**Canis lupus ATP synthase F1 subunit delta (ATP5F1D)**

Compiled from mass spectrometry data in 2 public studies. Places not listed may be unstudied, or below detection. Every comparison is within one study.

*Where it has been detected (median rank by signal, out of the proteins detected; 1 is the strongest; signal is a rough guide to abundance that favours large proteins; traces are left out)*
endothelial colony-forming cells [no. 1000 of 7200 (1 study)]
SI-6 cells (Canis lupus familiaris with Influenza A virus) [no. 600 of 1300 (1 study)]
MDCK cells (Canis lupus familiaris with Influenza A virus) [no. 660 of 1300 (1 study)]